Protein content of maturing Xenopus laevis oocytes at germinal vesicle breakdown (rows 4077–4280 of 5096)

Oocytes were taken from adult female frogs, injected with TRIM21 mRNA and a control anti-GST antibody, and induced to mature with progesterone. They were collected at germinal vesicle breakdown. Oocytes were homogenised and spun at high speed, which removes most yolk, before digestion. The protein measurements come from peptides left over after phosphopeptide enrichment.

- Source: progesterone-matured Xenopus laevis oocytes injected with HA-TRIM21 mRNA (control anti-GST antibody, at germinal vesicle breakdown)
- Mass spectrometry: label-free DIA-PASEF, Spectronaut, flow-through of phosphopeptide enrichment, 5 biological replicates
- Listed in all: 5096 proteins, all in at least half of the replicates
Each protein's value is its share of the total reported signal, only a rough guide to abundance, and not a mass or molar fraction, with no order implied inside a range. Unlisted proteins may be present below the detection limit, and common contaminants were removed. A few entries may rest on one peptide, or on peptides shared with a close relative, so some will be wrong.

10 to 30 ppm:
gene	protein
acbd6	Acyl-CoA-binding domain-containing protein 6
acss2.1.L	Propionate--CoA ligase
agps.S	Alkylglycerone-phosphate synthase
agtrap.L	Angiotensin 2 receptor associated protein L homeolog isoform X1
aldoa.L	Fructose-bisphosphate aldolase
ankfy1.S	Rabankyrin-5 isoform X1
ankrd49.S	Ankyrin repeat domain 49 S homeolog isoform X2
ap3d1.L	AP-3 complex subunit delta-1
arfip1.L	ADP ribosylation factor interacting protein 1 L homeolog isoform X1
armh3	Armadillo-like helical domain-containing protein 3
atl2.S	Atlastin-2-like isoform X1
atm.L	non-specific serine/threonine protein kinase
atp6v1al.L	H(+)-transporting two-sector ATPase
atrx.L	ATP-dependent helicase ATRX
aup1	Lipid droplet-regulating VLDL assembly factor AUP1
bid.S	BH3-interacting domain death agonist
bltp3b	Bridge-like lipid transfer protein family member 3B
bop1-b	Ribosome biogenesis protein bop1-B
borcs7.S	BLOC-1-related complex subunit 7
c4bpa.L	Zona pellucida sperm-binding protein 3 receptor isoform X1
cdk7	Cyclin-dependent kinase 7
chchd5.L	Coiled-coil-helix-coiled-coil-helix domain containing 5 L homeolog
chd8.S	Chromodomain-helicase-DNA-binding protein 8
chek1.S	Serine/threonine-protein kinase Chk1
chmp7	Charged multivesicular body protein 7
cisd1.L	Iron-binding zinc finger CDGSH type domain-containing protein
cltcl1.L	Clathrin heavy chain
cnp.S	2',3'-cyclic-nucleotide 3'-phosphodiesterase
cox5b.1.S	Cytochrome c oxidase subunit 5B, mitochondrial
crat.L	Carnitine O-acetyltransferase
ctbs.L	Di-N-acetylchitobiase
ctu2-a	Cytoplasmic tRNA 2-thiolation protein 2-A
dbn1.S	Drebrin 1 S homeolog isoform X4
dctn4.L	Dynactin subunit 4
ddx46.L	ATP-dependent RNA helicase
dffa.L	DNAation factor subunit alpha isoform X1
dglucy.L	D-glutamate cyclase, mitochondrial isoform X3
dynlt2b.L	Dynein light chain Tctex-type protein 2B
eif6.L	Eukaryotic translation initiation factor 6
erp29.S	Endoplasmic reticulum resident protein 29
exoc5.S	Exocyst complex component 5
faim.S	Fas apoptotic inhibitory molecule 1 isoform X1
fnbp4.L	Formin binding protein 4 L homeolog isoform X1
gatad2a.S	Uncharacterized protein LOC100158394 isoform X1
gatc.L	Glutamyl-tRNA(Gln) amidotransferase subunit C, mitochondrial
gbf1.S	Golgi-specific brefeldin A-resistance guanine nucleotide exchange factor 1 isoform X8
glmp-b	Glycosylated lysosomal membrane protein B
glrx3.S	Glutaredoxin 3 S homeolog isoform X1
gna0	Guanine nucleotide-binding protein G(o) subunit alpha
gnl3	Guanine nucleotide-binding protein-like 3
gon7.L	EKC/KEOPS complex subunit GON7
gtf2h4.S	General transcription factor IIH subunit 4
gtse1.S	G2 and S-phase expressed 1 S homeolog isoform X2
hars1.L	histidine--tRNA ligase
hddc2	5'-deoxynucleotidase HDDC2
heatr1.S	HEAT repeat-containing protein 1
heatr6	HEAT repeat-containing protein 6
hells.S	Lymphoid-specific helicase
ift74.S	Intraflagellar transport protein 74 homolog
ints4	Integrator complex subunit 4
ipo13.L	Importin-13
itprid2.S	Protein ITPRID2 isoform X2
kdm2a.L	Lysine-specific demethylase 2A isoform X2
kif2a	Kinesin-like protein KIF2A
kpna4.L	Importin subunit alpha
ldha.S	L-lactate dehydrogenase
LOC108696033	Alpha-2-macroglobulin isoform X1
LOC108698796	ATP-dependent RNA helicase TDRD9 isoform X2
LOC108699191	Uncharacterized protein C4orf46 homolog
LOC108701857	Sperm-associated antigen 16 protein isoform X4
LOC108704501	Host cell factor 1-like isoform X2
LOC108705035	Phosphatidylinositol-3-phosphate phosphatase
LOC108711102	Ankyrin repeat domain-containing protein 17 isoform X1
LOC108712252	Protein mono-ADP-ribosyltransferase PARP12 isoform X2
LOC108713258	Transcription elongation regulator 1 isoform X2
LOC108714442	Tight junction protein ZO-2 isoform X2
LOC108719943	Serine/threonine-protein phosphatase 6 regulatory ankyrin repeat subunit A isoform X3
LOC121394096	Uncharacterized protein LOC121394096
LOC121399949	Uncharacterized protein LOC121399949 isoform X1
LOC121401362	Tyrosine--tRNA ligase
LOC443670	LOC443670 protein
LOC495206	A.superbus venom factor 1
madd.S	MAP kinase-activating death domain protein
magi1.L	Membrane-associated guanylate kinase, WW and PDZ domain-containing protein 1 isoform X3
map2k2	Dual specificity mitogen-activated protein kinase kinase 2
mccc2.S	methylcrotonoyl-CoA carboxylase
mif4gd-b	MIF4G domain-containing protein B
minpp1.S	Multiple inositol polyphosphate phosphatase 1
mlst8	Target of rapamycin complex subunit lst8
mrps16.L	Small ribosomal subunit protein bS16m
mtfr1l-b/mtfr1l-a	Mitochondrial fission regulator 1-like-B
ndufaf1.L	Complex I intermediate-associated protein 30, mitochondrial
nedd4l.S	HECT-type E3 ubiquitin transferase
nek7.S	NEK6-subfamily protein kinase
nme9	Thioredoxin domain-containing protein 6
nop14.L	Nucleolar protein 14 isoform X2
nsmce2	E3 SUMO-protein ligase NSE2
nudcd3.L	CS domain-containing protein
nup205.L	nuclear pore complex protein Nup205
nup54.L	Nucleoporin p54 isoform X2
nup98l.S	Nuclear pore complex protein Nup98-Nup96
otud6b	Deubiquitinase OTUD6B
pacs1.L	Phosphofurin acidic cluster sorting protein 1 isoform X1
pacsin2.L	Protein kinase C and casein kinase substrate in neurons protein 2-like isoform X2
pdlim7	PDZ and LIM domain protein 7
pi4kb	Phosphatidylinositol 4-kinase beta
pno1	RNA-binding protein PNO1
ppic.L	Peptidyl-prolyl cis-trans isomerase
ppp1r11.S	E3 ubiquitin-protein ligase PPP1R11
prxl2a	Peroxiredoxin-like 2A
psen1	Presenilin-1
psme4	Proteasome activator complex subunit 4
psmg3.L	LOC100037161 protein
ptpn23.L	Tyrosine-protein phosphatase non-receptor type 23
ranbp3.S	Ran-binding protein 3
ranbp9	Ran-binding protein 9
rbfa.S	Ribosome-binding factor A, mitochondrial
rcc1	Regulator of chromosome condensation
rer1.L	Protein RER1
rnf13.S	RING-type E3 ubiquitin transferase
rpn1.S	Dolichyl-diphosphooligosaccharide--protein glycosyltransferase subunit 1
rpp40.L	Ribonuclease P/MRP 40kDa subunit L homeolog isoform X1
rragc.S	Ras-related GTP-binding protein
rtn3-b	Reticulon-3-B
scyl2.L	SCY1-like protein 2 isoform X2
sdhaf2.S	Succinate dehydrogenase assembly factor 2, mitochondrial
serpinb4.L	Serpin B6
slc25a13.L	EF-hand domain-containing protein
slc25a13.S	Calcium-binding mitochondrial carrier protein Aralar2
sltm	SAFB-like transcription modulator
spc25	Kinetochore protein Spc25
spryd7.L	SPRY domain-containing protein 7
sptbn1.S	Spectrin beta chain
srsf5.L	Serine/arginine-rich splicing factor 5
ss18.S	Protein SSXT isoform X1
stambpl1.L	STAM binding protein like 1 L homeolog isoform X1
stk39-prov	Serine/threonine-protein kinase OSR1
stxbp3.S	Syntaxin-binding protein 3
supt4h1	Transcription elongation factor SPT4
supv3l1.S	ATP-dependent RNA helicase SUPV3L1, mitochondrial
tab1.S	TGF-beta-activated kinase 1 and MAP3K7-binding protein 1
taf6l.S	TATA box binding protein associated factor (TAF) histone-like fold domain-containing protein
tarbp2.S	RISC-loading complex subunit TARBP2
tbc1d9b.S	TBC1 domain family member 9B isoform X1
tbl1xr1-a	F-box-like/WD repeat-containing protein TBL1XR1-A
tbl1xr1-b	F-box-like/WD repeat-containing protein TBL1XR1-B
tcf25.L	Transcription factor 25
timm10-b	Mitochondrial import inner membrane translocase subunit Tim10-B
trafd1.L	TRAF-type zinc finger domain-containing protein 1
trappc12.S	Trafficking protein particle complex subunit 12
trim25.S	E3 ubiquitin/ISG15 ligase TRIM25 isoform X1
ttc1.S	Tetratricopeptide repeat protein 1
tubb4a.S	Tubulin beta chain
tubgcp4.S	Gamma-tubulin complex component
twf2-b	Twinfilin-2-B
ubr2.L	E3 ubiquitin-protein ligase
ubxn4.S	UBX domain-containing protein 4
ubxn7.L	UBX domain-containing protein 7 isoform X1
ulk4.L	Serine/threonine-protein kinase ULK4 isoform X1
usp14.S	Ubiquitin carboxyl-terminal hydrolase
val.L	Val protein L homeolog isoform X1
vamp7.S	Vesicle-associated membrane protein 7
vwa8.L	von Willebrand factor A domain containing 8 L homeolog isoform X2
wapl.S	Wings apart-like protein homolog
wasl.S	Neural Wiskott-Aldrich syndrome protein isoform X2
wdfy1.L	WD repeat and FYVE domain-containing protein 1-like
wdr12.S	Ribosome biogenesis protein WDR12
wwp2.L	E3 ubiquitin-protein ligase
XB13580952.L	Uncharacterized protein XB13580952.L
XELAEV_18007829mg	Anaphase-promoting complex subunit 5
XELAEV_18008131mg	Tudor domain-containing protein
XELAEV_18009855mg	Matrin-type domain-containing protein
XELAEV_18010279mg	Ras-related protein Rab-2B
XELAEV_18010445mg	5'-AMP-activated protein kinase subunit beta-1
XELAEV_18012536mg	MARCKS-related protein
XELAEV_18013621mg	IF rod domain-containing protein
XELAEV_18014325mg	carbonyl reductase (NADPH)
XELAEV_18017717mg	G2 and S phase-expressed protein 1 N-terminal domain-containing protein
XELAEV_18019590mg	N-acetyltransferase domain-containing protein
XELAEV_18022463mg	Bromo domain-containing protein
XELAEV_18026134mg	EF-hand domain-containing protein
XELAEV_18027940mg	Signal recognition particle receptor subunit beta
XELAEV_18028515mg	Macro domain-containing protein
XELAEV_18029021mg	MYND-type domain-containing protein
XELAEV_18030159mg	Uncharacterized protein
XELAEV_18032055mg	Aspartyl/asparaginyl beta-hydroxylase
XELAEV_18032208mg	RNA-polymerase II-associated protein 3-like C-terminal domain-containing protein
XELAEV_18032591mg	AP-5 complex subunit zeta-1
XELAEV_18034801mg	Lymphoid-specific helicase
XELAEV_18036684mg	Alpha-2-macroglobulin
XELAEV_18037483mg	SPRY domain-containing SOCS box protein 1
XELAEV_18038261mg	Negative elongation factor B
XELAEV_18038481mg	NADH dehydrogenase [ubiquinone] 1 alpha subcomplex subunit 8
XELAEV_18043124mg	IF rod domain-containing protein
XELAEV_18044799mg	K Homology domain-containing protein
XELAEV_18046233mg	Oxysterol-binding protein
XELAEV_18046282mg	MSP domain-containing protein
XELAEV_18047521mg	ADP-ribosylation factor-like protein 6-interacting protein 1
xrn1.S	5'-3' exoribonuclease 1 isoform X1
ykt6-a	Synaptobrevin homolog YKT6-A
yrdc.S	Threonylcarbamoyl-AMP synthase
zfand1.L	AN1-type zinc finger protein 1 isoform X1
znf638.L	Zinc finger protein 638 isoform X1
znrd2.S	Zinc ribbon domain containing 2 S homeolog isoform X1